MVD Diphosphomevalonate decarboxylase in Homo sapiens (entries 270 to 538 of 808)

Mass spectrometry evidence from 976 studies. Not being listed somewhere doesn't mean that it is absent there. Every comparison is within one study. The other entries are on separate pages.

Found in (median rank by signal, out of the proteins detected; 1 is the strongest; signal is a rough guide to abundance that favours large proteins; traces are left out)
- BT-20 cells	no. 2200 of 6000 (2 studies, 1400 to 3000)
- MOLT-4 cells	no. 2100 of 5600 (2 studies, 1700 to 2500)
- jejunal enterocytes	no. 2200 of 6200 (1 study)
- MAST109 cells	no. 2700 of 8700 (1 study)
- embryoid bodies	no. 2400 of 7200 (1 study)
- kidney tubular epithelial cells	no. 2700 of 9200 (1 study)
- cerebral cortex	no. 2100 of 5500 (4 studies, 500 to 2800)
- hepatocyte spheroids	no. 1600 of 3200 (3 studies, 820 to 2000)
- HT-29 cells	no. 2600 of 8300 (4 studies, 960 to 2700)
- HSB-2 cells	no. 1600 of 3300 (1 study)
- OE33 cells	no. 1900 of 4600 (2 studies, 1600 to 2300)
- medulloblastoma	no. 2500 of 7700 (2 studies, 2300 to 2800)
- NCI-H660 cells	no. 2800 of 9500 (1 study)
- PeTa cells	no. 1700 of 3700 (1 study)
- U1 cells (Homo sapiens with Human immunodeficiency virus 1)	no. 2300 of 6400 (1 study)
- KM12L4a cells	no. 2200 of 5600 (1 study)
- lung adenocarcinoma cells	no. 2400 of 7100 (2 studies, 2100 to 2700)
- THP-1 macrophages	no. 2000 of 4900 (7 studies, 1300 to 2800)
- KARPAS-45 cells	no. 1700 of 3400 (1 study)
- CFPAC-1 cells	no. 1400 of 2200 (2 studies, 1100 to 1600)
- WaGa cells (Homo sapiens with Merkel cell polyomavirus)	no. 1900 of 4200 (1 study)
- NCI-H929 cells	no. 2700 of 8500 (1 study)
- colon goblet cells	no. 2400 of 6800 (1 study)
- MRC-5 cells (Homo sapiens with Simian adenovirus Y25 with Severe acute respiratory syndrome coronavirus 2)	no. 2200 of 5900 (1 study)
- sputum	no. 1300 of 1800 (1 study)
- 22Rv1 cells	no. 2300 of 6000 (5 studies, 1600 to 2300)
- 293T cells (Homo sapiens with Severe acute respiratory syndrome coronavirus 2)	no. 2600 of 7600 (1 study)
- SW480 and SW620 cells	no. 1800 of 3700 (1 study)
- HFFF-TERT fibroblasts (Homo sapiens with Vaccinia virus)	no. 2500 of 6900 (2 studies, 2300 to 2700)
- HGEK-16 gingival keratinocytes (Homo sapiens with Aggregatibacter aphrophilus)	no. 1700 of 3300 (1 study)
- Huh7 cells (Homo sapiens with Zika virus)	no. 1300 of 1800 (1 study)
- jejunal mucosa	no. 2400 of 6400 (1 study)
- MOLM-13 cells	no. 2600 of 7600 (2 studies, 2300 to 2900)
- U-87 MG cells	no. 2600 of 7400 (3 studies, 1700 to 3700)
- MD55A3 cells	no. 2600 of 7700 (1 study)
- cultured breast cell line	no. 2500 of 6900 (1 study)
- skin fibroblasts	no. 2100 of 5000 (4 studies, 910 to 4900)
- 293T cells	no. 2600 of 7600 (1 study)
- hESC-derived organoids	no. 2500 of 7200 (1 study)
- ovarian clear cell carcinoma cells	no. 2400 of 6100 (1 study)
- HUVEC	no. 2400 of 6500 (5 studies, 2100 to 3800)
- HepaRG cells	no. 1500 of 2400 (1 study)
- high-grade glioma	no. 2100 of 4600 (1 study)
- perirhinal cortex	no. 2100 of 4900 (1 study)
- THP-1 cells	no. 2400 of 6000 (11 studies, middle half 1400 to 2700)
- breast tumor	no. 2100 of 4900 (3 studies, 1700 to 2500)
- Patu-T cells	no. 1600 of 2800 (1 study)
- SEM cells	no. 2800 of 8100 (1 study)
- HPDE cells	no. 1500 of 2500 (1 study)
- H1792 cells	no. 1600 of 2900 (1 study)
- K029A cells	no. 2500 of 6600 (1 study)
- MIA PaCa-2 cells	no. 2400 of 6100 (9 studies, middle half 2300 to 2700)
- olfactory neuroepithelial cells	no. 1700 of 2900 (1 study)
- LS1034 cells	no. 2700 of 7900 (1 study)
- colon	no. 2000 of 4400 (5 studies, 900 to 3100)
- HepAD38 cells	no. 2000 of 4400 (1 study)
- patient-derived glioblastoma cells	no. 2000 of 4100 (1 study)
- HGEK-16 gingival keratinocytes (Homo sapiens with Aggregatibacter actinomycetemcomitans)	no. 1800 of 3300 (1 study)
- CD34+ hematopoietic stem/progenitor cells	no. 2600 of 7000 (1 study)
- Tig120 fibroblasts	no. 1800 of 3500 (1 study)
- hematopoietic stem cells	no. 1800 of 3500 (1 study)
- HPAC cells	no. 2400 of 6100 (1 study)
- epithelium overlying fibroblastic foci	no. 1600 of 2500 (1 study)
- pancreatic islets	no. 2400 of 5800 (2 studies, 2100 to 2600)
- PNT1A cells	no. 2300 of 5300 (1 study)
- CCRF-CEM cells	no. 1900 of 3600 (1 study)
- MRC-5 cells	no. 2400 of 5900 (1 study)
- U251 cells	no. 2600 of 6600 (2 studies, 1700 to 3500)
- SK-N-BE(2) cells	no. 2600 of 6600 (2 studies, 1500 to 3600)
- HPAF-II cells	no. 1900 of 3400 (2 studies, 1300 to 2400)
- KMS-34 cells	no. 2200 of 4700 (1 study)
- MDA-MB-231-LM2 cells	no. 2400 of 5600 (1 study)
- DLD-1 cells	no. 2800 of 7800 (4 studies, 1900 to 3300)
- thoracic aorta	no. 2600 of 6800 (1 study)
- cardiac organoids	no. 2600 of 6600 (1 study)
- PSN1 cells	no. 3000 of 8900 (1 study)
- tear fluid	no. 1800 of 3000 (3 studies, 650 to 2000)
- hippocampus	no. 2100 of 4200 (3 studies, 1400 to 2500)
- cortical plate	no. 1600 of 2600 (1 study)
- platelets	no. 1900 of 3500 (3 studies, 1300 to 2200)
- iPSC-derived myoblasts	no. 2400 of 5700 (1 study)
- head and neck squamous cell carcinoma tumor	no. 3100 of 9200 (1 study)
- urine	no. 1500 of 2300 (1 study)
- KM12 cells	no. 2400 of 5500 (2 studies, 1100 to 3700)
- PC-3 cells	no. 2700 of 6900 (7 studies, 1700 to 3300)
- BJ fibroblasts	no. 1600 of 2500 (1 study)
- NALM-6 cells	no. 2900 of 8100 (1 study)
- H4 cells	no. 2300 of 5100 (1 study)
- umbilical vein endothelial cells	no. 2500 of 5900 (3 studies, 1800 to 3400)
- LM2 cells	no. 2800 of 7400 (1 study)
- dermal fibroblasts	no. 2400 of 5700 (5 studies, 980 to 3600)
- Hs 578T cells	no. 2400 of 5600 (2 studies, 1400 to 3500)
- dental pulp stem cells	no. 2200 of 4400 (1 study)
- HFFF-TERT fibroblasts (Homo sapiens with Human betaherpesvirus 5)	no. 2700 of 7000 (2 studies, 2400 to 3000)
- HGEK-16 gingival keratinocytes	no. 1800 of 3100 (1 study)
- esophagus	no. 2200 of 4600 (4 studies, 1200 to 2400)
- coronary artery endothelial cells	no. 2300 of 4800 (2 studies, 2200 to 2400)
- medulla oblongata	no. 1800 of 2900 (1 study)
- MDA-MB-231 cells	no. 2500 of 5700 (22 studies, middle half 2100 to 2800)
- RKO cells	no. 2800 of 7000 (5 studies, 2400 to 4000)
- entorhinal cortex	no. 2300 of 4800 (1 study)
- cultured cancer cells	no. 3000 of 8300 (1 study)
- gastric cancer cell lines	no. 2900 of 7500 (1 study)
- colorectal tumor	no. 2400 of 5100 (4 studies, 1600 to 2800)
- CD8+ T cells	no. 1800 of 2900 (1 study)
- pancreas	no. 2400 of 5400 (2 studies, 2100 to 2800)
- MFM223 and MDA-MB-231 cells	no. 2800 of 6900 (1 study)
- embryonic stem cells	no. 2800 of 7200 (5 studies, 2000 to 3200)
- BxPC-3 cells	no. 1900 of 3400 (2 studies, 1900 to 2000)
- endothelial cells	no. 2200 of 4300 (1 study)
- HGEK-16 gingival keratinocytes (Homo sapiens with Aggregatibacter aphrophilus with Aggregatibacter actinomycetemcomitans)	no. 1900 of 3300 (1 study)
- cardiac microtissue	no. 1900 of 3300 (1 study)
- AC16 cells (Homo sapiens with Severe acute respiratory syndrome coronavirus 2)	no. 2200 of 4400 (1 study)
- dermal lymphatic endothelial cells	no. 2300 of 4600 (1 study)
- HEK293T cells	no. 2600 of 5700 (30 studies, middle half 2300 to 3100)
- iPSC-derived cardiac cells	no. 2800 of 6800 (1 study)
- WI-38 cells	no. 1700 of 2500 (1 study)
- A549 cells (Homo sapiens with Severe acute respiratory syndrome coronavirus 2)	no. 2300 of 4500 (3 studies, 2000 to 3000)
- MV4-11 cells	no. 2800 of 6700 (5 studies, 1600 to 3200)
- HFF-1 cells	no. 2500 of 5400 (3 studies, 1600 to 3600)
- A2780 cells	no. 2900 of 7300 (3 studies, 2300 to 3000)
- melanoma	no. 2900 of 7300 (3 studies, 1300 to 3100)
- ALL-SIL cells	no. 2000 of 3300 (1 study)
- induced hepatocytes	no. 2600 of 5900 (1 study)
- NCI-H1650 cells	no. 2000 of 3300 (1 study)
- Hep3B2.1-7 cells	no. 2800 of 6600 (1 study)
- LPS141 cells	no. 2800 of 6600 (1 study)
- aortic valve	no. 2100 of 3800 (1 study)
- prostate cancer cells	no. 3200 of 8400 (2 studies, 2100 to 4200)
- pluripotent stem cells	no. 2600 of 5600 (1 study)
- HEK293A cells	no. 2300 of 4400 (1 study)
- olfactory mucosa	no. 2000 of 3300 (1 study)
- dentate gyrus	no. 2400 of 4900 (1 study)
- epidermal keratinocytes	no. 1800 of 2600 (2 studies, 860 to 2700)
- A549 cells (Homo sapiens with Influenza A virus)	no. 3300 of 8800 (2 studies, 2300 to 4200)
- stem cell-derived islets	no. 2400 of 4700 (1 study)
- EBC-1 cells	no. 2900 of 7100 (1 study)
- BE(2)-C cells	no. 2600 of 5400 (2 studies, 2300 to 2800)
- U-937 cells	no. 2700 of 5800 (5 studies, 2100 to 3500)
- MM.1S cells	no. 2800 of 6400 (6 studies, 1700 to 3800)
- ventricular zone	no. 1800 of 2600 (1 study)
- A375 cells	no. 3100 of 8000 (5 studies, 2500 to 4600)
- mobilized peripheral blood CD34+ cells	no. 3200 of 8300 (1 study)
- LUHMES cells	no. 2400 of 4700 (2 studies, 2400 to 2500)
- exocrine pancreas	no. 2700 of 5800 (2 studies, 2600 to 2800)
- SU.86.86 cells	no. 3200 of 7900 (1 study)
- Panc-1 cells	no. 2900 of 6600 (5 studies, 2100 to 3600)
- WPMY-1 cells	no. 2000 of 3100 (1 study)
- HPNE cells	no. 2500 of 4900 (1 study)
- H226 cells	no. 2000 of 3100 (1 study)
- stem cell-derived cerebral organoids	no. 2700 of 5600 (1 study)
- kidney cortex	no. 2200 of 3600 (2 studies, 370 to 3900)
- colon mucosa	no. 2400 of 4600 (2 studies, 2100 to 2800)
- bladder cancer cell lines	no. 2500 of 4900 (1 study)
- cerebellum	no. 2200 of 3700 (3 studies, 2200 to 2700)
- low-grade serous ovarian carcinoma cell lines	no. 2700 of 5500 (1 study)
- SW480 cells	no. 3000 of 6900 (7 studies, 1400 to 3800)
- neuroblastoma cells	no. 2200 of 3800 (1 study)
- KURAMOCHI cells	no. 2600 of 5100 (1 study)
- 1321N1 cells	no. 3800 of 11000 (1 study)
- HEK293 cells	no. 3100 of 7100 (30 studies, middle half 2200 to 4000)
- fibroblasts (Homo sapiens with Murine respirovirus)	no. 3100 of 7300 (1 study)
- SK-BR-3 cells	no. 2700 of 5600 (1 study)
- NBL-S cells	no. 2300 of 3900 (1 study)
- premotor cortex	no. 2200 of 3700 (1 study)
- liver endothelial cells	no. 3400 of 8400 (1 study)
- Burkitt lymphoma tumor	no. 2600 of 4900 (1 study)
- cancer-associated fibroblasts	no. 3000 of 6700 (2 studies, 2700 to 3400)
- SUM159PT cells	no. 2800 of 5600 (5 studies, 2200 to 3600)
- myocardium	no. 2000 of 2800 (1 study)
- KCNR cells	no. 3500 of 8700 (1 study)
- peripheral blood mononuclear cells	no. 2900 of 6100 (4 studies, 2400 to 3800)
- HK-2 cells (Homo sapiens with Severe acute respiratory syndrome coronavirus 2)	no. 2400 of 4300 (1 study)
- renal proximal tubular epithelial cells	no. 3200 of 7500 (1 study)
- renal proximal tubular epithelial cells (Homo sapiens with BK polyomavirus)	no. 3200 of 7500 (1 study)
- cartilage chondrocytes	no. 2100 of 3100 (1 study)
- brainstem organoids	no. 2000 of 3000 (1 study)
- HaCaT cells	no. 2800 of 5800 (5 studies, 860 to 3200)
- coronary artery smooth muscle cells	no. 2200 of 3600 (2 studies, 2000 to 2500)
- leukemic stem/progenitor cells	no. 3300 of 7800 (1 study)
- retinal pigment epithelium	no. 3200 of 7100 (1 study)
- PEER cells	no. 2200 of 3400 (1 study)
- hepatic stellate cells	no. 3000 of 6400 (1 study)
- SET-2 cells	no. 2900 of 5900 (1 study)
- aortic endothelial cells	no. 3000 of 6100 (2 studies, 1700 to 4300)
- blood outgrowth endothelial cells	no. 3500 of 8300 (1 study)
- CD4+CCR6+ T cells	no. 2700 of 5000 (1 study)
- UM-UC-3 cells	no. 2500 of 4100 (2 studies, 1700 to 3200)
- tumor-associated macrophages	no. 2600 of 4700 (2 studies, 1300 to 3900)
- 1BR3-hTERT cells	no. 3300 of 7400 (1 study)
- HEL92.1.7 cells	no. 2900 of 5800 (1 study)
- temporal artery	no. 2500 of 4200 (1 study)
- A1847 cells	no. 2600 of 4400 (1 study)
- A549 cells	no. 3200 of 6900 (19 studies, middle half 2700 to 3800)
- NB4 cells	no. 2700 of 4900 (2 studies, 2000 to 3400)
- SH-SY5Y cells	no. 3400 of 7500 (11 studies, middle half 2700 to 3900)
- DKFZ-BT40 cells	no. 2900 of 5600 (1 study)
- WM239A cells	no. 3300 of 7200 (1 study)
- Purkinje cells	no. 2300 of 3400 (1 study)
- pancreatic stroma	no. 2800 of 5300 (1 study)
- SNU-423 cells	no. 3200 of 6600 (1 study)
- BT40 cells	no. 2700 of 4600 (1 study)
- SUP-T1 cells	no. 2200 of 3100 (1 study)
- ChiPS4 cells	no. 2400 of 3900 (1 study)
- pancreatic cancer cells	no. 3000 of 5900 (2 studies, 2400 to 3700)
- RS4;11 cells	no. 3000 of 5800 (1 study)
- KG-1 cells	no. 3000 of 6000 (1 study)
- SD-1 cells	no. 3000 of 5700 (1 study)
- BJ-5ta cells	no. 3200 of 6400 (1 study)
- skull	no. 2800 of 5100 (1 study)
- GP2d cells	no. 3100 of 6200 (1 study)
- iPSC-derived retinal pigment epithelium	no. 3400 of 7600 (1 study)
- ACHN cells	no. 2300 of 3400 (1 study)
- EA.hy926 cells	no. 3500 of 7900 (2 studies, 1800 to 5200)
- vertebra	no. 3000 of 5700 (1 study)
- SK-N-BE(2)-C cells	no. 2700 of 4700 (1 study)
- occipital artery	no. 2600 of 4200 (1 study)
- kidney organoids	no. 2400 of 3500 (1 study)
- chronic lymphocytic leukemia cells	no. 2600 of 4000 (2 studies, 2500 to 2600)
- MUTZ-3 cells	no. 2600 of 4200 (1 study)
- KYSE-270 cells	no. 3700 of 8300 (1 study)
- Flp-In T-REx 293 cells	no. 3700 of 8300 (1 study)
- tumor	no. 3200 of 6200 (1 study)
- KG-1a cells	no. 3200 of 6000 (1 study)
- temporal cortex	no. 2800 of 4800 (2 studies, 2600 to 3000)
- HaCaT cells (Homo sapiens with Human alphaherpesvirus 1)	no. 3100 of 5800 (1 study)
- right atrium	no. 3000 of 5300 (1 study)
- NB1 cells	no. 3800 of 8300 (2 studies, 3600 to 4000)
- pancreatic tumor	no. 3800 of 8200 (2 studies, 2600 to 4900)
- CaOV3 cells	no. 2900 of 5000 (1 study)
- synovial fibroblasts	no. 3200 of 6000 (1 study)
- SKM-1 cells	no. 3200 of 6000 (1 study)
- LNCaP cells	no. 3600 of 7400 (2 studies, 3500 to 3600)
- bone marrow mesenchymal stromal cells	no. 3200 of 5800 (1 study)
- Huh7 xenograft tumor (Homo sapiens with Mus musculus)	no. 2800 of 4400 (1 study)
- BEAS-2B cells	no. 3000 of 5100 (2 studies, 1500 to 4500)
- kidney	no. 3100 of 5400 (2 studies, 2500 to 3700)
- OCI-AML3 cells	no. 3000 of 5100 (2 studies, 2700 to 3300)
- memory T cells	no. 3100 of 5500 (1 study)
- cardiac endothelial cells	no. 3900 of 8400 (1 study)
- CHME3 cells	no. 2600 of 3800 (1 study)
- Kasumi-1 cells	no. 2800 of 4500 (3 studies, 1900 to 3100)
- A549 cells (Homo sapiens with Simian adenovirus Y25 with Severe acute respiratory syndrome coronavirus 2)	no. 3400 of 6400 (1 study)
- urothelial tumor cells	no. 2600 of 3700 (1 study)
- naive T cells	no. 3100 of 5400 (1 study)
- brain endothelial cells	no. 3900 of 8500 (1 study)
- 451Lu cells	no. 2700 of 4000 (1 study)
- OVSAHO cells	no. 3000 of 5000 (1 study)
- NIH:OVCAR-3 cells	no. 3000 of 4900 (1 study)
- SNU-C5 cells (Homo sapiens with Escherichia coli)	no. 4100 of 9100 (1 study)
- MEL202 R625G-DEG cells	no. 3800 of 7900 (1 study)
- LM3 cells	no. 3100 of 5300 (1 study)
- valve interstitial cells	no. 3700 of 7600 (1 study)
- diffuse intrinsic pontine glioma cells	no. 2700 of 4100 (1 study)
- SW620 cells	no. 3500 of 6800 (3 studies, 3300 to 4400)
- transplanted colon organoids	no. 2900 of 4700 (1 study)
- mammary xenograft tumor (Homo sapiens with Mus musculus)	no. 3900 of 8100 (1 study)
- fibroblasts (Homo sapiens with Human betaherpesvirus 5)	no. 3600 of 6900 (1 study)
- BeWo b30 cells	no. 2700 of 4000 (1 study)
- subcutaneous adipose tissue	no. 3000 of 4800 (2 studies, 2500 to 3500)
- nasal epithelium ALI culture (Homo sapiens with Severe acute respiratory syndrome coronavirus 2)	no. 2900 of 4300 (1 study)
- left atrium	no. 3200 of 5300 (1 study)
- AGS cells	no. 3200 of 5300 (3 studies, 2400 to 3300)
- SNU-C5 cells	no. 3900 of 8000 (1 study)
- HCT-15 cells	no. 3400 of 5900 (2 studies, 3300 to 3500)
- kidney endothelial cells	no. 4100 of 8500 (1 study)
- exocrine pancreas parenchyma	no. 3400 of 5900 (1 study)
- MelJuSo cells	no. 3600 of 6700 (1 study)
- pluripotent stem cell-derived neurons	no. 2800 of 4100 (1 study)